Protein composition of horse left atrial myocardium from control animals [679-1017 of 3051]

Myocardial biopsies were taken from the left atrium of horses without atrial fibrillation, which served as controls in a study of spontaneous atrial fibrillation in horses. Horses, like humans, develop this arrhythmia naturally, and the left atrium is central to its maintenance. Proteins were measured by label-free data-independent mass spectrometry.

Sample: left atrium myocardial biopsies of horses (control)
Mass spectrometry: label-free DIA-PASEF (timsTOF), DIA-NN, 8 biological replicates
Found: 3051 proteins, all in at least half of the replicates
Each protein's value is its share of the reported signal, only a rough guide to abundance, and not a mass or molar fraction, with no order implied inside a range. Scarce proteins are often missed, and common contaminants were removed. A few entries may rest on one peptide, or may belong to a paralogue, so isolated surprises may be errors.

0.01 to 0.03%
Uncharacterized protein (A0A3Q2I4Y7)
Cytochrome c oxidase subunit 6B1 (A0A9L0RZX4)
Isoform of F6Q1I3, Aminoadipate-semialdehyde synthase (AASS)
Acyl-CoA dehydrogenase family member 10 (ACAD10)
Isoform of A0A9L0QWV0, Long-chain specific acyl-CoA dehydrogenase, mitochondrial (ACADL)
Isoform of A0A9L0TG26, Acyl-CoA dehydrogenase short/branched chain (ACADSB)
Isoform of A0A3Q2HPV4, ATP-citrate synthase (ACLY)
Isoform of F6RLF4, Acid phosphatase 1 (ACP1)
Isoform of A0A3Q2I0A5, Actinin alpha 1 (ACTN1)
Isoform of A0A3Q2I1T1, Actinin alpha 2 (ACTN2)
Isoform of A0A3Q2GVL2, Actinin alpha 4 (ACTN4)
Acireductone dioxygenase (ADI1)
ADP-ribosylserine hydrolase (ADPRS)
GTP:AMP phosphotransferase AK3, mitochondrial (AK3)
Ankyrin 3 (ANK3)
Isoform of A0A3Q2HNB9, Uncharacterized protein (ANP32A)
Isoform of A0A9L0S1G9, Acidic leucine-rich nuclear phosphoprotein 32 family member (ANP32E)
Isoform of A0A5F5PP70, Annexin (ANXA7)
Isoform of F7E1T6, Adaptor related protein complex 1 subunit mu 1 (AP1M1)
Isoform of A0A9L0T0T0, Acylamino-acid-releasing enzyme (APEH)
Apolipoprotein A-II (APOA2)
Isoform of F6RZ27, Apolipoprotein E (APOA4)
Isoform of A0A9L0SNQ2, Apolipoprotein O (APOO)
Isoform of A0A3Q2LSJ6, Aspartate beta-hydroxylase (ASPH)
Isoform of A0A9L0SRJ6, Asporin (ASPN)
Isoform of A0A3Q2GTS7, ASPSCR1 tether for SLC2A4, UBX domain containing (ASPSCR1)
Isoaspartyl peptidase/L-asparaginase (ASRGL1)
Isoform of A0A3Q2IA87, Atos homolog A (ATOSA)
H(+)-transporting two-sector ATPase (ATP6V1A)
Alpha-2-glycoprotein 1, zinc-binding (AZGP1)
BAF nuclear assembly factor 1 (BANF1)
Isoform of F6REC8, Branched chain keto acid dehydrogenase E1 subunit alpha (BCKDHA)
Biglycan (BGN)
Bleomycin hydrolase (BLMH)
Isoform of A0A9L0TDV1, Calcium voltage-gated channel subunit alpha1 S (CACNA1S)
Calumenin (CALU)
Isoform of A0A3Q2I0K4, calcium/calmodulin-dependent protein kinase (CAMK2D)
Isoform of F6SPH9, Calnexin (CANX)
Caveolae associated protein 2 (CAVIN2)
Carbonyl reductase 4 (CBR4)
T-complex protein 1 subunit epsilon (CCT5)
Chaperonin containing TCP1 subunit 7 (CCT7)
Isoform of A0A9L0T8Z9, T-complex protein 1 subunit theta (CCT8)
Isoform of F6U904, CD36 molecule (CD36)
Isoform of A0A9L0TP99, CD5 molecule like (CD5L)
Isoform of A0A9L0RE17, Complement factor I (CFI)
Isoform of A0A3Q2IFZ3, Coiled-coil-helix-coiled-coil-helix domain containing 3 (CHCHD3)
Chloride intracellular channel protein (CLIC1)
ATP-dependent Clp protease proteolytic subunit (CLPP)
Clathrin heavy chain (CLTC)
Calponin 1 (CNN1)
Isoform of A0A9L0RB71, Collagen type I alpha 1 chain (COL1A1)
Isoform of A0A9L0SYP8, Collagen type IV alpha 1 chain (COL4A1)
Isoform of F6Q0M8, Collagen type IV alpha 2 chain (COL4A2)
COP9 signalosome subunit 5 (COPS5)
Isoform of A0A9L0TJ98, COP9 signalosome subunit 8 (COPS8)
2-methoxy-6-polyprenyl-1,4-benzoquinol methylase, mitochondrial (COQ5)
Cytochrome c oxidase subunit 7A2 (COX7A2)
Isoform of A0A5F5PLV2, Carboxypeptidase B2 (CPB2)
Isoform of A0A3Q2I5V1, Copine 3 (CPNE3)
Crystallin lambda 1 (CRYL1)
Cold shock domain containing C2 (CSDC2)
Cystatin C (CST3)
C-terminal binding protein 1 (CTBP1)
Cystathionine gamma-lyase (CTH)
CTP synthase 2 (CTPS2)
dipeptidyl-peptidase I (CTSC)
Cytochrome b5 (CYB5A)
Cholesterol side-chain cleavage enzyme, mitochondrial (CYP11A1)
Isoform of A0A9L0T5N9, Dynactin subunit 2 (DCTN2)
dimethylargininase (DDAH2)
Isoform of A0A9L0R596, Dopa decarboxylase (DDC)
D-aspartate oxidase (DDO)
7-dehydrocholesterol reductase (DHCR7)
Isoform of F7C081, Dihydrodiol dehydrogenase (DHDH)
Dehydrogenase/reductase 1 (DHRS1)
Isoform of F6YFS5, Dehydrogenase E1 and transketolase domain containing 1 (DHTKD1)
Decapping exoribonuclease (DXO)
Enoyl-CoA hydratase domain containing 3 (ECHDC3)
Isoform of F6X756, Eukaryotic translation elongation factor 1 beta 2 (EEF1B2)
Isoform of A0A9L0TU59, Eukaryotic translation elongation factor 1 delta (EEF1D)
Isoform of A0A9L0TM71, Eukaryotic translation initiation factor 3 subunit A (EIF3A)
Isoform of A0A5F5PKC1, Eukaryotic translation initiation factor 3 subunit B (EIF3B)
Isoform of A0A9L0S9Y6, Eukaryotic translation initiation factor 4E (EIF4E)
Isoform of A0A9L0RKW5, Eukaryotic translation initiation factor 4H (EIF4H)
Isoform of A0A9L0RGH0, Enolase-phosphatase 1 (ENOPH1)
Ectonucleotide pyrophosphatase/phosphodiesterase family member 5 (ENPP5)
Isoform of A0A5F5PL53, Erythrocyte membrane protein band 4.1 like 3 (EPB41L3)
EPM2A interacting protein 1 (EPM2AIP1)
Isoform of A0A3Q2IB78, Epsin 2 (EPN2)
Glutamyl-prolyl-tRNA synthetase 1 (EPRS1)
ETHE1 persulfide dioxygenase (ETHE1)
Isoform of A0A3Q2IDV1, Family with sequence similarity 172 member A (FAM172A)
Isoform of A0A3Q2H260, Family with sequence similarity 184 member A (FAM184A)
Isoform of F7DDN1, Fatty acid synthase (FASN)
Isoform of A0A9L0RK06, Ferredoxin 2 (FDX2)
Mitochondrial fission 1 protein (FIS1)
Isoform of F6SMA2, FKBP prolyl isomerase 2 (FKBP2)
Isoform of A0A3Q2HX27, FKBP prolyl isomerase 4 (FKBP4)
Filamin B (FLNB)
Folate receptor beta (FOLR2)
Glucose-6-phosphate 1-dehydrogenase (G6PD)
Isoform of F6W5W1, Alpha glucosidase (GAA)
Glucosylceramidase beta 3 (GBA3)
Glutamate--cysteine ligase (GCLC)
Isoform of A0A9L0TUL0, Glutaredoxin 3 (GLRX3)
GDP-mannose pyrophosphorylase A (GMPPA)
Isoform of A0A9L0RS43, G protein-coupled receptor kinase (GRK2)
Glutathione S-transferase alpha 4 (GSTA4)
Glutathione S-transferase kappa 1 (GSTK1)
Isoform of A0A3Q2GWY9, guanylate kinase (GUK1)
Heme binding protein 2 (HEBP2)
HIG1 hypoxia inducible domain family member 1A (HIGD1A)
High mobility group box 2 (HMGB2)
Hydroxymethylglutaryl-CoA lyase, mitochondrial (HMGCL)
Histamine N-methyltransferase (HNMT)
Isoform of F6YZ44, Heteroous nuclear ribonucleoprotein A1 (HNRNPA1)
Isoform of A0A3Q2LIC8, Heteroous nuclear ribonucleoprotein D like (HNRNPDL)
Isoform of A0A3Q2H1V4, Heteroous nuclear ribonucleoprotein H1 (HNRNPH1)
Heteroous nuclear ribonucleoprotein H3 (HNRNPH3)
Isoform of F6Q4Q1, Heteroous nuclear ribonucleoprotein K (HNRNPK)
Heteroous nuclear ribonucleoprotein U (HNRNPU)
Hook microtubule tethering protein 3 (HOOK3)
Isoform of A0A9L0RZU4, HscB mitochondrial iron-sulfur cluster cochaperone (HSCB)
Hydroxysteroid 17-beta dehydrogenase 8 (HSD17B8)
Hydroxysteroid dehydrogenase like 2 (HSDL2)
Isoform of A0A9L0T291, Heat shock protein 90 beta family member 1 (HSP90B1)
Heat shock 70 kDa protein 4 (HSPA4)
Iron-sulfur cluster assembly factor IBA57 (IBA57)
Immunoglobulin heavy constant epsilon (IGHE)
Isoform of F6QJC7, Interleukin enhancer binding factor 3 (ILF3)
IQ motif containing GTPase activating protein 1 (IQGAP1)
Isoform of F7AE68, Inter-alpha-trypsin inhibitor heavy chain 3 (ITIH3)
Inter-alpha-trypsin inhibitor heavy chain 4 (ITIH4)
Isoform of A0A9L0RV55, Joining chain of multimeric IgA and IgM (JCHAIN)
Isoform of F6PIY3, Katanin p60 ATPase-containing subunit A-like 2 (KATNAL2)
KH-type splicing regulatory protein (KHSRP)
Isoform of A0A3Q2IFA4, Kynurenine aminotransferase 3 (KYAT3)
Laminin subunit beta 1 (LAMB1)
Laminin subunit beta 2 (LAMB2)
Isoform of F7CV04, Laminin subunit gamma 1 (LAMC1)
LanC like glutathione S-transferase 1 (LANCL1)
Galectin (LGALS3)
Isoform of F6WCE5, Lectin, mannose binding 1 (LMAN1)
Isoform of A0A9L0RWC4, Lamin A/C (LMNA)
Lipocalin/cytosolic fatty-acid binding domain-containing protein (LOC100051562)
PrdX deacylase domain-containing protein 1 (LOC100052533)
Xanthine dehydrogenase/oxidase (LOC100054601)
Isoform of A0A3Q2I9E3, NADP-dependent oxidoreductase domain-containing protein (LOC100057212)
Large ribosomal subunit protein uL11 (LOC100059021)
Enoyl reductase (ER) domain-containing protein (LOC100062369)
Small ribosomal subunit protein eS17 (LOC100065786)
Ubiquitin conjugating enzyme E2 N (LOC102150222)
Inactive serine/threonine-protein kinase TEX14-like (LOC102150337)
UV excision repair protein RAD23 (LOC111772206)
Isoform of F7CA98, Lon peptidase 1, mitochondrial (LONP1)
Leucine rich alpha-2-glycoprotein 1 (LRG1)
LDL receptor related protein associated protein 1 (LRPAP1)
Isoform of F6YN63, Leucine rich pentatricopeptide repeat containing (LRPPRC)
Isoform of A0A3Q2I484, Lysophospholipase 1 (LYPLA1)
Lysophospholipase like 1 (LYPLAL1)
Uncharacterized protein (LYRM4)
Microtubule-associated protein (MAP4)
Matrin 3 (MATR3)
Malignant T-cell-amplified sequence (MCTS1)
Malic enzyme 2 (ME2)
Protein MEMO1 (MEMO1)
Isoform of A0A3Q2IA64, Microfibril associated protein 5 (MFAP5)
FHA domain-containing protein (MKI67)
MutL homolog 3 (MLH3)
Isoform of F7DV91, Muscular LMNA interacting protein (MLIP)
Isoform of A0A5F5PJM7, Metabolism of cobalamin associated B (MMAB)
Isoform of A0A9L0RW88, Sulfurtransferase (MPST)
Mitochondrial ribosomal protein L24 (MRPL24)
Mitochondrial ribosomal protein L58 (MRPL58)
Isoform of F6WZL8, Mitochondrial ribosomal protein S30 (MRPS30)
peptide-methionine (S)-S-oxide reductase (MSRA)
Isoform of F6SG40, Peptide-methionine (R)-S-oxide reductase (MSRB2)
NADH-ubiquinone oxidoreductase chain 5 (MT-ND5)
Isoform of F6PJV0, Matrix remodeling associated 5 (MXRA5)
Myosin-1 (MYH1)
Isoform of A0A9L0SC87, Myosin heavy chain 10 (MYH10)
Myomesin 3 (MYOM3)
N-alpha-acetyltransferase 15, NatA auxiliary subunit (NAA15)
Isoform of F7DRP9, Uncharacterized protein (NACA)
Isoform of A0A9L0TM43, NSF attachment protein gamma (NAPG)
asparagine--tRNA ligase (NARS1)
Isoform of A0A9L0TIJ1, NAD(P)HX dehydratase (NAXD)
Isoform of A0A9L0TJC2, Neutral cholesterol ester hydrolase 1 (NCEH1)
Isoform of A0A9L0RV07, NADH:ubiquinone oxidoreductase subunit S4 (NDUFS4)
NADH:ubiquinone oxidoreductase subunit S5 (NDUFS5)
NADH:ubiquinone oxidoreductase core subunit S8 (NDUFS8)
NFS1 cysteine desulfurase (NFS1)
Isoform of A0A9L0QZZ4, NHL repeat containing 2 (NHLRC2)
Nidogen 1 (NID1)
Isoform of F6VYL1, Nidogen 2 (NID2)
NGG1 interacting factor 3 like 1 (NIF3L1)
Isoform of A0A3Q2HBV2, Neurolysin (NLN)
Isoform of A0A9L0RRS1, Nucleoside diphosphate kinase (NME1)
Isoform of F7E2S8, NSFL1 cofactor (NSFL1C)
Isoform of A0A9L0SP37, 5'-nucleotidase domain containing 1 (NT5DC1)
Isoform of A0A9L0SYN9, 5'-nucleotidase domain containing 3 (NT5DC3)
Nucleobindin 1 (NUCB1)
Isoform of F6ZSS7, Nudix hydrolase 2 (NUDT2)
Nudix hydrolase 9 (NUDT9)
Nucleoporin 188 (NUP188)
Ornithine aminotransferase (OAT)
Isoform of A0A3Q2H7S8, oxoglutarate dehydrogenase (succinyl-transferring) (OGDHL)
Isoform of A0A9L0RQ09, Obg like ATPase 1 (OLA1)
Proliferation-associated 2G4 (PA2G4)
Isoform of F6Z154, Polyadenylate-binding protein (PABPC4)
4'-phosphopantetheine phosphatase (PANK4)
Prenylcysteine oxidase 1 (PCYOX1)
Programmed cell death 5 (PDCD5)
Phosphodiesterase 12 (PDE12)
Isoform of A0A5F5PN82, Pyruvate dehydrogenase phosphatase catalytic subunit 1 (PDP1)
Phosphofructokinase, liver type (PFKL)
Profilin (PFN2)
6-phosphogluconolactonase (PGLS)
Phosphoglucomutase 2 (PGM2)
Phosphorylase kinase catalytic subunit gamma 2 (PHKG2)
Isoform of A0A9L0SFZ6, Peptidyl-prolyl cis-trans isomerase (PIN1)
Isoform of A0A9L0RSR0, Plectin (PLEC)
Pyridoxal phosphate homeostasis protein (PLPBP)
Peptidase, mitochondrial processing subunit alpha (PMPCA)
Protein O-fucosyltransferase 1 (POFUT1)
Peptidyl-prolyl cis-trans isomerase (PPIB)
Isoform of F7DFM9, Peptidylprolyl isomerase D (PPID)
Peptidylprolyl isomerase F (PPIF)
Serine/threonine-protein phosphatase (PPP1CB)
Isoform of F6QJ86, Uncharacterized protein (PPP1R2)
Isoform of F6UHP9, Serine/threonine-protein phosphatase 2A 55 kDa regulatory subunit B (PPP2R2A)
cAMP-dependent protein kinase (PRKACB)
Protein kinase cAMP-dependent type II regulatory subunit alpha (PRKAR2A)
Isoform of F6XCZ2, Phosphoribosyl pyrophosphate synthetase 2 (PRPS2)
Proteinase 3 (PRTN3)
Isoform of F6YQM5, Prosaposin (PSAP)
Isoform of F6Z688, Proteasome 20S subunit alpha 4 (PSMA4)
Proteasome 20S subunit beta 3 (PSMB3)
Proteasome 26S subunit, ATPase 1 (PSMC1)
Proteasome 26S subunit, ATPase 2 (PSMC2)
Proteasome 26S subunit, ATPase 3 (PSMC3)
Isoform of A0A3Q2LJS3, Proteasome 26S subunit, ATPase 5 (PSMC5)
Proteasome 26S subunit, ATPase 6 (PSMC6)
Isoform of F6V2T7, Proteasome 26S subunit, non-ATPase 10 (PSMD10)
Isoform of F7C5G3, Proteasome 26S subunit, non-ATPase 11 (PSMD11)
Isoform of A0A5F5PPJ1, 26S proteasome non-ATPase regulatory subunit 13 (PSMD13)
Isoform of A0A9L0TMZ7, Proteasome 26S subunit, non-ATPase 3 (PSMD3)
Proteasome 26S subunit ubiquitin receptor, non-ATPase 4 (PSMD4)
Isoform of A0A5F5PMH8, Prostaglandin E synthase 3 (PTGES3)
Isoform of A0A9L0TMN9, Protein tyrosine phosphatase non-receptor type 11 (PTPN11)
Isoform of F6QFM8, Peptidyl-tRNA hydrolase domain containing 1 (PTRHD1)
Isoform of A0A9L0R161, Purine rich element binding protein A (PURA)
Isoform of A0A9L0SLP3, Glutaminyl-tRNA amidotransferase subunit QRSL1 (QRSL1)
Isoform of A0A9L0SHZ8, RAB1B, member RAS oncogene family (RAB1B)
RAB5B, member RAS onco family (RAB5B)
Isoform of A0A9L0SLE7, Arginyl-tRNA synthetase 1 (RARS1)
Retinol-binding protein 4 (RBP4)
Isoform of A0A3Q2GU43, RNA binding protein, mRNA processing factor (RBPMS)
Isoform of A0A9L0TBL2, Receptor accessory protein 5 (REEP5)
Isoform of A0A9L0TQU8, Regucalcin (RGN)
Ras homolog family member A (RHOA)
Isoform of F7ATC2, Ribonuclease A B1 (RNASE4)
Ribonuclease inhibitor (RNH1)
Renalase, FAD dependent amine oxidase (RNLS)
Ro60, Y RNA binding protein (RO60)
Ribosomal protein L10a (RPL10A)
Ribosomal protein L7 (RPL7)
Isoform of A0A9L0SJ19, Ribosomal protein S10 (RPS10)
Ribosomal protein S14 (RPS14)
Isoform of A0A5F5PLG3, Small ribosomal subunit protein eS19 (RPS19)
Small ribosomal subunit protein uS10 (RPS20)
Small ribosomal subunit protein eS4 (RPS4)
40S ribosomal protein S7 (RPS7)
Ribosomal protein S9 (RPS9)
Ribosomal protein SA (RPSA)
Isoform of A0A9L0TGP9, RNA 2',3'-cyclic phosphate and 5'-OH ligase (RTCB)
Isoform of A0A9L0SDJ3, Reticulon (RTN3)
Isoform of A0A3Q2KSF6, Reticulon 4 interacting protein 1 (RTN4IP1)
Isoform of A0A9L0TBL5, S100 calcium binding protein A10 (S100A10)
Isoform of F6YZ13, S100 calcium binding protein A13 (S100A13)
Spermidine/spermine N1-acetyltransferase family member 2 (SAT2)
Secernin 1 (SCRN1)
Secernin 2 (SCRN2)
Secernin 3 (SCRN3)
Isoform of F7D5F3, Succinate dehydrogenase cytochrome b560 subunit, mitochondrial (SDHC)
Succinate dehydrogenase complex subunit D (SDHD)
Isoform of A0A9L0SB37, SEC13 homolog, nuclear pore and COPII coat complex component (SEC13)
Septin (SEPTIN11)
Septin 2 (SEPTIN2)
Isoform of A0A3Q2HEY8, Septin 8 (SEPTIN8)
Isoform of F6ZLR1, Serpin family A member 3 (SERPINA3)
Isoform of A0A9L0SEM8, Serpin family B member 6 (SERPINB6)
Serpin family G member 1 (SERPING1)
SET nuclear proto-oncogene (SET)
SH3 domain binding glutamate rich protein like 3 (SH3BGRL3)
SH3 domain containing kinase binding protein 1 (SH3KBP1)
Isoform of F6Z6J3, Solute carrier family 25 member 12 (SLC25A12)
Anion exchange protein (SLC4A1)
Isoform of A0A5F5PJ08, SRA stem-loop interacting RNA binding protein (SLIRP)
Isoform of F7BKX2, Sarcolemma associated protein (SLMAP)
Isoform of A0A3Q2HXE8, Alpha-synuclein (SNCA)
Isoform of F6PZ47, Staphylococcal nuclease domain-containing protein (SND1)
Isoform of A0A9L0T1R6, Uncharacterized protein (SRSF3)
Isoform of A0A9L0S897, Serine and arginine rich splicing factor 7 (SRSF7)
Isoform of A0A9L0RI06, Starch binding domain 1 (STBD1)
Serine/threonine kinase receptor associated protein (STRAP)
Isoform of A0A9L0RRY7, Sulfite oxidase (SUOX)
Synaptotagmin binding cytoplasmic RNA interacting protein (SYNCRIP)
Isoform of A0A9L0S1K2, Synemin (SYNM)
Translational activator of cytochrome c oxidase I (TACO1)
Isoform of F7B773, TatD DNase domain containing 1 (TATDN1)
Transforming growth factor beta induced (TGFBI)
Thrombospondin 4 (THBS4)
Talin 1 (TLN1)
Isoform of A0A9L0SGV2, Trimethyllysine hydroxylase, epsilon (TMLHE)
Tenascin XB (TNXB)
Isoform of A0A9L0T1U5, TOP1 binding arginine/serine rich protein, E3 ubiquitin ligase (TOPORS)
Isoform of A0A3Q2KK21, Tripeptidyl-peptidase 2 (TPP2)
Tubulin polymerization promoting protein family member 3 (TPPP3)
Isoform of A0A9L0TAU3, Translin (TSN)
Isoform of A0A3Q2H665, Tubulin tyrosine ligase (TTL)
Isoform of F7CZH3, Thioredoxin domain containing 5 (TXNDC5)
Ubiquitin like modifier activating enzyme 1 (UBA1)
NEDD8-activating enzyme E1 catalytic subunit (UBA3)
Isoform of F6SZ75, Uroporphyrinogen III synthase (UROS)
ubiquitinyl hydrolase 1 (USP9X)
Isoform of A0A3Q2H6V0, VAMP associated protein A (VAPA)
Isoform of A0A3Q2HCS2, VAMP associated protein B and C (VAPB)
Isoform of A0A5F5Q0F6, Versican (VCAN)
Vacuolar protein sorting-associated protein 35 (VPS35)
Isoform of A0A9L0R767, VPS8 subunit of CORVET complex (VPS8)
Vitronectin (VTN)
Isoform of F6YDJ3, Tryptophanyl tRNA synthetase 2, mitochondrial (WARS2)
Xin actin binding repeat containing 1 (XIRP1)
Isoform of F6VSD4, X-prolyl aminopeptidase 1 (XPNPEP1)
Isoform of A0A9L0SRR1, Tyrosine 3-monooxygenase/tryptophan 5-monooxygenase activation protein zeta (YWHAZ)
Isoform of F7AQ99, ZPR1 zinc finger (ZPR1)

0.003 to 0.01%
Late endosomal/lysosomal adaptor, MAPK and MTOR activator 5 (LAMTOR5)